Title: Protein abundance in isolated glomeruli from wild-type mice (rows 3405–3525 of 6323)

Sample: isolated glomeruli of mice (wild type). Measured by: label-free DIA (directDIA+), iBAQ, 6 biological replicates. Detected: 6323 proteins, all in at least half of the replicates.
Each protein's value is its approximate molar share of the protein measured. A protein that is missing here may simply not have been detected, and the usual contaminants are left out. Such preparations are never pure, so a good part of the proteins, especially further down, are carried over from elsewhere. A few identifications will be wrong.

{"rank": 3405, "gene": "Arhgef25", "accession": "Q9CWR0", "protein": "Rho guanine nucleotide exchange factor 25", "share (ppm)": 6.2, "found in": "6/6", "known location": "cytoplasm and myofibril"}
{"rank": 3406, "gene": "Dok1", "accession": "P97465", "protein": "Docking protein 1", "share (ppm)": 6.2, "found in": "6/6", "known location": "cytoplasm and nucleus"}
{"rank": 3407, "gene": "Ube2o", "accession": "Q6ZPJ3", "protein": "(E3-independent) E2 ubiquitin-conjugating enzyme UBE2O", "share (ppm)": 6.2, "found in": "6/6", "known location": "cytoplasm and nucleus"}
{"rank": 3408, "gene": "Pah", "accession": "P16331", "protein": "Phenylalanine-4-hydroxylase", "share (ppm)": 6.2, "found in": "6/6", "known location": ""}
{"rank": 3409, "gene": "Ccdc50", "accession": "Q810U5", "protein": "Coiled-coil domain-containing protein 50", "share (ppm)": 6.2, "found in": "6/6", "known location": "cytoplasm"}
{"rank": 3410, "gene": "Phf10", "accession": "Q9D8M7", "protein": "PHD finger protein 10", "share (ppm)": 6.2, "found in": "6/6", "known location": "nucleus"}
{"rank": 3411, "gene": "Bcl10", "accession": "Q9Z0H7", "protein": "B-cell lymphoma/leukemia 10", "share (ppm)": 6.2, "found in": "6/6", "known location": "cytoplasm and membrane raft"}
{"rank": 3412, "gene": "Dohh", "accession": "Q99LN9", "protein": "Deoxyhypusine hydroxylase", "share (ppm)": 6.2, "found in": "6/6", "known location": ""}
{"rank": 3413, "gene": "Rbmx", "accession": "Q9WV02", "protein": "RNA-binding motif protein, X chromosome", "share (ppm)": 6.2, "found in": "6/6", "known location": "nucleus"}
{"rank": 3414, "gene": "Sh3d19", "accession": "Q91X43", "protein": "SH3 domain-containing protein 19", "share (ppm)": 6.2, "found in": "6/6", "known location": "cytoplasm"}
{"rank": 3415, "gene": "Ythdf2", "accession": "Q91YT7", "protein": "YTH domain-containing family protein 2", "share (ppm)": 6.2, "found in": "6/6", "known location": "cytoplasm and cytosol"}
{"rank": 3416, "gene": "Borcs5", "accession": "Q9D920", "protein": "BLOC-1-related complex subunit 5", "share (ppm)": 6.2, "found in": "6/6", "known location": "lysosome"}
{"rank": 3417, "gene": "Aacs", "accession": "Q9D2R0", "protein": "Acetoacetyl-CoA synthetase", "share (ppm)": 6.2, "found in": "6/6", "known location": "cytoplasm and cytosol"}
{"rank": 3418, "gene": "Vgll4", "accession": "Q80V24", "protein": "Transcription cofactor vestigial-like protein 4", "share (ppm)": 6.2, "found in": "6/6", "known location": "nucleus"}
{"rank": 3419, "gene": "Glt28d2", "accession": "Q8BML3", "protein": "N-acetylglucosaminyldiphosphodolichol N-acetylglucosaminyltransferase", "share (ppm)": 6.2, "found in": "6/6", "known location": ""}
{"rank": 3420, "gene": "Adarb1", "accession": "Q91ZS8", "protein": "Double-stranded RNA-specific editase 1", "share (ppm)": 6.2, "found in": "6/6", "known location": "nucleus and nucleolus"}
{"rank": 3421, "gene": "Clpb", "accession": "Q60649", "protein": "Mitochondrial disaggregase", "share (ppm)": 6.2, "found in": "6/6", "known location": "mitochondrion"}
{"rank": 3422, "gene": "Misp3", "accession": "A0A087WQ89", "protein": "MISP family member 3", "share (ppm)": 6.2, "found in": "6/6", "known location": ""}
{"rank": 3423, "gene": "Znf330", "accession": "Q922H9", "protein": "Zinc finger protein 330", "share (ppm)": 6.2, "found in": "6/6", "known location": "nucleus and nucleolus"}
{"rank": 3424, "gene": "Lyrm7", "accession": "Q9DA03", "protein": "Complex III assembly factor LYRM7", "share (ppm)": 6.2, "found in": "6/6", "known location": "mitochondrion"}
{"rank": 3425, "gene": "Me1", "accession": "P06801", "protein": "NADP-dependent malic enzyme", "share (ppm)": 6.2, "found in": "6/6", "known location": "cytoplasm"}
{"rank": 3426, "gene": "Gc", "accession": "P21614", "protein": "Vitamin D-binding protein", "share (ppm)": 6.1, "found in": "6/6", "known location": "secreted"}
{"rank": 3427, "gene": "Fam117b", "accession": "Q3U3E2", "protein": "Protein FAM117B", "share (ppm)": 6.1, "found in": "6/6", "known location": ""}
{"rank": 3428, "gene": "Sirpa", "accession": "P97797", "protein": "Tyrosine-protein phosphatase non-receptor type substrate 1", "share (ppm)": 6.1, "found in": "6/6", "known location": "membrane"}
{"rank": 3429, "gene": "Cog1", "accession": "Q9Z160", "protein": "Conserved oligomeric Golgi complex subunit 1", "share (ppm)": 6.1, "found in": "6/6", "known location": "Golgi"}
{"rank": 3430, "gene": "Fads1", "accession": "Q920L1", "protein": "Acyl-CoA (8-3)-desaturase", "share (ppm)": 6.1, "found in": "6/6", "known location": "endoplasmic reticulum and mitochondrion"}
{"rank": 3431, "gene": "Hdgfl2", "accession": "Q3UMU9", "protein": "Hepatoma-derived growth factor-related protein 2", "share (ppm)": 6.1, "found in": "6/6", "known location": "cytoplasm and nucleus"}
{"rank": 3432, "gene": "Tox4", "accession": "Q8BU11", "protein": "TOX high mobility group box family member 4", "share (ppm)": 6.1, "found in": "6/6", "known location": "nucleus and chromosome"}
{"rank": 3433, "gene": "Mrpl27", "accession": "Q99N92", "protein": "Large ribosomal subunit protein bL27m", "share (ppm)": 6.1, "found in": "6/6", "known location": "mitochondrion"}
{"rank": 3434, "gene": "Mrpl2", "accession": "Q9D773", "protein": "Large ribosomal subunit protein uL2m", "share (ppm)": 6.1, "found in": "6/6", "known location": "mitochondrion"}
{"rank": 3435, "gene": "Hdhd3", "accession": "Q9CYW4", "protein": "Haloacid dehalogenase-like hydrolase domain-containing protein 3", "share (ppm)": 6.1, "found in": "6/6", "known location": ""}
{"rank": 3436, "gene": "Dhx38", "accession": "Q80X98", "protein": "RNA helicase", "share (ppm)": 6.1, "found in": "6/6", "known location": ""}
{"rank": 3437, "gene": "Dock9", "accession": "Q8BIK4", "protein": "Dedicator of cytokinesis protein 9", "share (ppm)": 6.1, "found in": "6/6", "known location": "endomembrane system"}
{"rank": 3438, "gene": "Atp1a3", "accession": "Q6PIC6", "protein": "Sodium/potassium-transporting ATPase subunit alpha-3", "share (ppm)": 6.1, "found in": "6/6", "known location": "cell membrane"}
{"rank": 3439, "gene": "Mad1l1", "accession": "Q9WTX8", "protein": "Mitotic spindle assembly checkpoint protein MAD1", "share (ppm)": 6.1, "found in": "6/6", "known location": "nucleus and chromosome"}
{"rank": 3440, "gene": "Thoc3", "accession": "Q8VE80", "protein": "THO complex subunit 3", "share (ppm)": 6.1, "found in": "6/6", "known location": "nucleus"}
{"rank": 3441, "gene": "Patl1", "accession": "Q3TC46", "protein": "Protein PAT1 homolog 1", "share (ppm)": 6.1, "found in": "6/6", "known location": "cytoplasm and p-body"}
{"rank": 3442, "gene": "Rps6ka1", "accession": "P18653", "protein": "Ribosomal protein S6 kinase alpha-1", "share (ppm)": 6.1, "found in": "6/6", "known location": "nucleus and cytoplasm"}
{"rank": 3443, "gene": "Cmtr1", "accession": "Q9DBC3", "protein": "Cap-specific mRNA (nucleoside-2'-O-)-methyltransferase 1", "share (ppm)": 6.1, "found in": "6/6", "known location": "nucleus"}
{"rank": 3444, "gene": "Golph3l", "accession": "Q8R088", "protein": "Golgi phosphoprotein 3-like", "share (ppm)": 6.1, "found in": "6/6", "known location": "Golgi"}
{"rank": 3445, "gene": "Os9", "accession": "Q8K2C7", "protein": "Protein OS-9", "share (ppm)": 6.1, "found in": "6/6", "known location": "endoplasmic reticulum"}
{"rank": 3446, "gene": "Prpf8", "accession": "Q99PV0", "protein": "Pre-mRNA-processing-splicing factor 8", "share (ppm)": 6.1, "found in": "6/6", "known location": "nucleus"}
{"rank": 3447, "gene": "Iars1", "accession": "Q8BU30", "protein": "Isoleucine--tRNA ligase, cytoplasmic", "share (ppm)": 6.1, "found in": "6/6", "known location": "cytoplasm and cytosol"}
{"rank": 3448, "gene": "Rnf113a2", "accession": "Q14B01", "protein": "Ring finger protein 113A2", "share (ppm)": 6.1, "found in": "6/6", "known location": ""}
{"rank": 3449, "gene": "Ccdc9", "accession": "Q8VC31", "protein": "Coiled-coil domain-containing protein 9", "share (ppm)": 6.1, "found in": "6/6", "known location": ""}
{"rank": 3450, "gene": "Micall1", "accession": "Q8BGT6", "protein": "MICAL-like protein 1", "share (ppm)": 6.1, "found in": "6/6", "known location": "recycling endosome membrane and late endosome membrane"}
{"rank": 3451, "gene": "Huwe1", "accession": "Q7TMY8", "protein": "E3 ubiquitin-protein ligase HUWE1", "share (ppm)": 6.1, "found in": "6/6", "known location": "cytoplasm and nucleus"}
{"rank": 3452, "gene": "Cnmd", "accession": "Q9Z1F6", "protein": "Leukocyte cell-derived chemotaxin 1", "share (ppm)": 6.1, "found in": "6/6", "known location": "secreted and extracellular space"}
{"rank": 3453, "gene": "Bag1", "accession": "Q60739", "protein": "BAG family molecular chaperone regulator 1", "share (ppm)": 6, "found in": "6/6", "known location": "nucleus and cytoplasm"}
{"rank": 3454, "gene": "Nsd3", "accession": "Q6P2L6", "protein": "Histone-lysine N-methyltransferase NSD3", "share (ppm)": 6, "found in": "6/6", "known location": "nucleus and chromosome"}
{"rank": 3455, "gene": "Adat3", "accession": "Q6PAT0", "protein": "Probable inactive tRNA-specific adenosine deaminase-like protein 3", "share (ppm)": 6, "found in": "6/6", "known location": ""}
{"rank": 3456, "gene": "Sema5a", "accession": "Q62217", "protein": "Semaphorin-5A", "share (ppm)": 6, "found in": "6/6", "known location": "membrane"}
{"rank": 3457, "gene": "Tlnrd1", "accession": "Q9ERE8", "protein": "Talin rod domain-containing protein 1", "share (ppm)": 6, "found in": "6/6", "known location": ""}
{"rank": 3458, "gene": "Nek9", "accession": "Q8K1R7", "protein": "Serine/threonine-protein kinase Nek9", "share (ppm)": 6, "found in": "6/6", "known location": "cytoplasm and nucleus"}
{"rank": 3459, "gene": "Rcn1", "accession": "Q05186", "protein": "Reticulocalbin-1", "share (ppm)": 6, "found in": "6/6", "known location": "endoplasmic reticulum"}
{"rank": 3460, "gene": "Cers2", "accession": "Q924Z4", "protein": "Ceramide synthase 2", "share (ppm)": 6, "found in": "6/6", "known location": "endoplasmic reticulum"}
{"rank": 3461, "gene": "Dhdh", "accession": "Q9DBB8", "protein": "Trans-1,2-dihydrobenzene-1,2-diol dehydrogenase", "share (ppm)": 6, "found in": "6/6", "known location": ""}
{"rank": 3462, "gene": "Tapbp", "accession": "Q9R233", "protein": "Tapasin", "share (ppm)": 6, "found in": "6/6", "known location": "endoplasmic reticulum"}
{"rank": 3463, "gene": "Nrdc", "accession": "Q8BHG1", "protein": "Nardilysin", "share (ppm)": 6, "found in": "6/6", "known location": "mitochondrion and cell projection"}
{"rank": 3464, "gene": "Pon3", "accession": "Q62087", "protein": "Serum paraoxonase/lactonase 3", "share (ppm)": 6, "found in": "6/6", "known location": "secreted and extracellular space"}
{"rank": 3465, "gene": "Adi1", "accession": "Q99JT9", "protein": "Acireductone dioxygenase", "share (ppm)": 6, "found in": "6/6", "known location": "cytoplasm and nucleus"}
{"rank": 3466, "gene": "Fndc3a", "accession": "Q8BX90", "protein": "Fibronectin type-III domain-containing protein 3A", "share (ppm)": 6, "found in": "6/6", "known location": "Golgi"}
{"rank": 3467, "gene": "Cic", "accession": "Q924A2", "protein": "Protein capicua homolog", "share (ppm)": 6, "found in": "6/6", "known location": "nucleus"}
{"rank": 3468, "gene": "Nudt16l1", "accession": "Q8VHN8", "protein": "Tudor-interacting repair regulator protein", "share (ppm)": 6, "found in": "6/6", "known location": "nucleus"}
{"rank": 3469, "gene": "Sec16a", "accession": "E9QAT4", "protein": "Protein transport protein Sec16A", "share (ppm)": 6, "found in": "6/6", "known location": "endoplasmic reticulum and Golgi"}
{"rank": 3470, "gene": "Pde12", "accession": "Q3TIU4", "protein": "2',5'-phosphodiesterase 12", "share (ppm)": 6, "found in": "6/6", "known location": "mitochondrion"}
{"rank": 3471, "gene": "Igkv12-44", "accession": "A0A140T8M2", "protein": "Immunoglobulin kappa variable 12-44", "share (ppm)": 6, "found in": "6/6", "known location": ""}
{"rank": 3472, "gene": "Hs3st3a1", "accession": "Q8BKN6", "protein": "Heparan sulfate glucosamine 3-O-sulfotransferase 3A1", "share (ppm)": 6, "found in": "6/6", "known location": "Golgi"}
{"rank": 3473, "gene": "Gpc6", "accession": "Q9R087", "protein": "Glypican-6", "share (ppm)": 6, "found in": "6/6", "known location": "cell membrane and secreted"}
{"rank": 3474, "gene": "Fkbp7", "accession": "O54998", "protein": "Peptidyl-prolyl cis-trans isomerase FKBP7", "share (ppm)": 6, "found in": "6/6", "known location": "endoplasmic reticulum"}
{"rank": 3475, "gene": "Tsc22d4", "accession": "Q9EQN3", "protein": "TSC22 domain family protein 4", "share (ppm)": 6, "found in": "6/6", "known location": "nucleus and cytoplasm"}
{"rank": 3476, "gene": "Cfhr4", "accession": "E9Q8B5", "protein": "Complement factor H-related 4", "share (ppm)": 6, "found in": "6/6", "known location": ""}
{"rank": 3477, "gene": "Raf1", "accession": "Q99N57", "protein": "RAF proto-oncogene serine/threonine-protein kinase", "share (ppm)": 5.9, "found in": "6/6", "known location": "cytoplasm and cell membrane"}
{"rank": 3478, "gene": "Ndc1", "accession": "Q8VCB1", "protein": "Nucleoporin NDC1", "share (ppm)": 5.9, "found in": "6/6", "known location": "nucleus and nuclear pore complex"}
{"rank": 3479, "gene": "Fyn", "accession": "P39688", "protein": "Tyrosine-protein kinase Fyn", "share (ppm)": 5.9, "found in": "6/6", "known location": "cytoplasm and nucleus"}
{"rank": 3480, "gene": "Ptpn12", "accession": "P35831", "protein": "Tyrosine-protein phosphatase non-receptor type 12", "share (ppm)": 5.9, "found in": "6/6", "known location": "cytoplasm and cell junction"}
{"rank": 3481, "gene": "Crtc2", "accession": "Q3U182", "protein": "CREB-regulated transcription coactivator 2", "share (ppm)": 5.9, "found in": "6/6", "known location": "cytoplasm and nucleus"}
{"rank": 3482, "gene": "Fam98a", "accession": "Q3TJZ6", "protein": "Protein FAM98A", "share (ppm)": 5.9, "found in": "6/6", "known location": ""}
{"rank": 3483, "gene": "Ess2", "accession": "O70279", "protein": "Splicing factor ESS-2 homolog", "share (ppm)": 5.9, "found in": "6/6", "known location": "nucleus"}
{"rank": 3484, "gene": "Hexb", "accession": "P20060", "protein": "Beta-hexosaminidase subunit beta", "share (ppm)": 5.9, "found in": "6/6", "known location": "lysosome and cytoplasmic vesicle"}
{"rank": 3485, "gene": "Casp6", "accession": "O08738", "protein": "Caspase-6", "share (ppm)": 5.9, "found in": "6/6", "known location": "cytoplasm and nucleus"}
{"rank": 3486, "gene": "Gls", "accession": "D3Z7P3", "protein": "Glutaminase kidney isoform, mitochondrial", "share (ppm)": 5.9, "found in": "6/6", "known location": "mitochondrion and cytoplasm"}
{"rank": 3487, "gene": "Mtmr6", "accession": "Q8VE11", "protein": "Phosphatidylinositol-3,5-bisphosphate 3-phosphatase MTMR6", "share (ppm)": 5.9, "found in": "6/6", "known location": "cytoplasm and endoplasmic reticulum"}
{"rank": 3488, "gene": "Amfr", "accession": "Q9R049", "protein": "E3 ubiquitin-protein ligase AMFR", "share (ppm)": 5.9, "found in": "6/6", "known location": "endoplasmic reticulum"}
{"rank": 3489, "gene": "Creld2", "accession": "Q9CYA0", "protein": "Protein disulfide isomerase Creld2", "share (ppm)": 5.9, "found in": "6/6", "known location": "endoplasmic reticulum"}
{"rank": 3490, "gene": "Baiap2l1", "accession": "Q9DBJ3", "protein": "BAR/IMD domain-containing adapter protein 2-like 1", "share (ppm)": 5.9, "found in": "6/6", "known location": "cytoplasm and cytoskeleton"}
{"rank": 3491, "gene": "Ripk1", "accession": "Q60855", "protein": "Receptor-interacting serine/threonine-protein kinase 1", "share (ppm)": 5.9, "found in": "6/6", "known location": "cytoplasm and cell membrane"}
{"rank": 3492, "gene": "Med15", "accession": "Q924H2", "protein": "Mediator of RNA polymerase II transcription subunit 15", "share (ppm)": 5.9, "found in": "6/6", "known location": "cytoplasm and nucleus"}
{"rank": 3493, "gene": "Ncstn", "accession": "P57716", "protein": "Nicastrin", "share (ppm)": 5.9, "found in": "6/6", "known location": "membrane and cytoplasmic vesicle membrane"}
{"rank": 3494, "gene": "Med29", "accession": "Q9DB91", "protein": "Mediator of RNA polymerase II transcription subunit 29", "share (ppm)": 5.9, "found in": "6/6", "known location": "nucleus"}
{"rank": 3495, "gene": "Ctdsp1", "accession": "P58466", "protein": "Carboxy-terminal domain RNA polymerase II polypeptide A small phosphatase 1", "share (ppm)": 5.9, "found in": "6/6", "known location": "nucleus"}
{"rank": 3496, "gene": "Soat1", "accession": "Q61263", "protein": "Sterol O-acyltransferase 1", "share (ppm)": 5.9, "found in": "6/6", "known location": "endoplasmic reticulum"}
{"rank": 3497, "gene": "Ftsj3", "accession": "Q9DBE9", "protein": "pre-rRNA 2'-O-ribose RNA methyltransferase FTSJ3", "share (ppm)": 5.9, "found in": "6/6", "known location": "nucleus and nucleolus"}
{"rank": 3498, "gene": "Rabep1", "accession": "O35551", "protein": "Rab GTPase-binding effector protein 1", "share (ppm)": 5.9, "found in": "6/6", "known location": "cytoplasm and early endosome"}
{"rank": 3499, "gene": "Rragc", "accession": "Q99K70", "protein": "Ras-related GTP-binding protein C", "share (ppm)": 5.8, "found in": "6/6", "known location": "cytoplasm and nucleus"}
{"rank": 3500, "gene": "Pip4k2c", "accession": "Q91XU3", "protein": "Phosphatidylinositol 5-phosphate 4-kinase type-2 gamma", "share (ppm)": 5.8, "found in": "6/6", "known location": "endoplasmic reticulum and cytoplasm"}
{"rank": 3501, "gene": "Sbf2", "accession": "E9PXF8", "protein": "Myotubularin-related protein 13", "share (ppm)": 5.8, "found in": "6/6", "known location": "cytoplasm and perinuclear region"}
{"rank": 3502, "gene": "Ubtd1", "accession": "Q91WB7", "protein": "Ubiquitin domain-containing protein 1", "share (ppm)": 5.8, "found in": "5/6", "known location": ""}
{"rank": 3503, "gene": "Rftn1", "accession": "Q6A0D4", "protein": "Raftlin", "share (ppm)": 5.8, "found in": "6/6", "known location": "cell membrane and cytoplasm"}
{"rank": 3504, "gene": "Magoh", "accession": "P61327", "protein": "Protein mago nashi homolog", "share (ppm)": 5.8, "found in": "6/6", "known location": "nucleus and cytoplasm"}
{"rank": 3505, "gene": "Spats2l", "accession": "Q91WJ7", "protein": "SPATS2-like protein", "share (ppm)": 5.8, "found in": "6/6", "known location": "cytoplasm and nucleus"}
{"rank": 3506, "gene": "Ctnnal1", "accession": "O88327", "protein": "Alpha-catulin", "share (ppm)": 5.8, "found in": "6/6", "known location": "cytoplasm and cytoskeleton"}
{"rank": 3507, "gene": "Bcap31", "accession": "Q61335", "protein": "B-cell receptor-associated protein 31", "share (ppm)": 5.8, "found in": "5/6", "known location": "endoplasmic reticulum"}
{"rank": 3508, "gene": "Lsm14b", "accession": "Q8CGC4", "protein": "Protein LSM14 homolog B", "share (ppm)": 5.8, "found in": "6/6", "known location": "cytoplasm and cytoplasmic ribonucleoprotein granule"}
{"rank": 3509, "gene": "Sap130", "accession": "Q8BIH0", "protein": "Histone deacetylase complex subunit SAP130", "share (ppm)": 5.8, "found in": "6/6", "known location": "nucleus"}
{"rank": 3510, "gene": "Smarca4", "accession": "Q3TKT4", "protein": "SWI/SNF-related matrix-associated actin-dependent regulator of chromatin subfamily A member 4", "share (ppm)": 5.8, "found in": "6/6", "known location": "nucleus"}
{"rank": 3511, "gene": "Nob1", "accession": "Q8BW10", "protein": "RNA-binding protein NOB1", "share (ppm)": 5.8, "found in": "6/6", "known location": "nucleus"}
{"rank": 3512, "gene": "Chlsn", "accession": "Q9CXL3", "protein": "Cholesin", "share (ppm)": 5.8, "found in": "6/6", "known location": "secreted"}
{"rank": 3513, "gene": "Lyn", "accession": "P25911", "protein": "Tyrosine-protein kinase Lyn", "share (ppm)": 5.8, "found in": "6/6", "known location": "cell membrane and nucleus"}
{"rank": 3514, "gene": "Zmynd11", "accession": "Q8R5C8", "protein": "Zinc finger MYND domain-containing protein 11", "share (ppm)": 5.8, "found in": "6/6", "known location": "nucleus and chromosome"}
{"rank": 3515, "gene": "Pde2a", "accession": "Q922S4", "protein": "cGMP-dependent 3',5'-cyclic phosphodiesterase", "share (ppm)": 5.8, "found in": "6/6", "known location": "cytoplasm and mitochondrion"}
{"rank": 3516, "gene": "Ptpmt1", "accession": "Q66GT5", "protein": "Phosphatidylglycerophosphatase and protein-tyrosine phosphatase 1", "share (ppm)": 5.7, "found in": "6/6", "known location": "mitochondrion"}
{"rank": 3517, "gene": "Pdcd2", "accession": "P46718", "protein": "Programmed cell death protein 2", "share (ppm)": 5.7, "found in": "6/6", "known location": "nucleus"}
{"rank": 3518, "gene": "Ppp2r5e", "accession": "Q61151", "protein": "Serine/threonine-protein phosphatase 2A 56 kDa regulatory subunit epsilon isoform", "share (ppm)": 5.7, "found in": "6/6", "known location": "cytoplasm"}
{"rank": 3519, "gene": "Rab11fip1", "accession": "Q9D620", "protein": "Rab11 family-interacting protein 1", "share (ppm)": 5.7, "found in": "6/6", "known location": "recycling endosome and cytoplasmic vesicle"}
{"rank": 3520, "gene": "Uchl5", "accession": "Q9WUP7", "protein": "Ubiquitin carboxyl-terminal hydrolase isozyme L5", "share (ppm)": 5.7, "found in": "6/6", "known location": "cytoplasm and nucleus"}
{"rank": 3521, "gene": "Lrrc8a", "accession": "Q80WG5", "protein": "Volume-regulated anion channel subunit LRRC8A", "share (ppm)": 5.7, "found in": "6/6", "known location": "cell membrane and lysosome"}
{"rank": 3522, "gene": "Ppat", "accession": "Q8CIH9", "protein": "Amidophosphoribosyltransferase", "share (ppm)": 5.7, "found in": "6/6", "known location": ""}
{"rank": 3523, "gene": "Rasgrp2", "accession": "Q9QUG9", "protein": "RAS guanyl-releasing protein 2", "share (ppm)": 5.7, "found in": "6/6", "known location": "cytoplasm and cytosol"}
{"rank": 3524, "gene": "Maged2", "accession": "Q9ER67", "protein": "MAGE family member D2", "share (ppm)": 5.7, "found in": "6/6", "known location": ""}
{"rank": 3525, "gene": "Ipo7", "accession": "Q9EPL8", "protein": "Importin-7", "share (ppm)": 5.7, "found in": "6/6", "known location": "cytoplasm and nucleus"}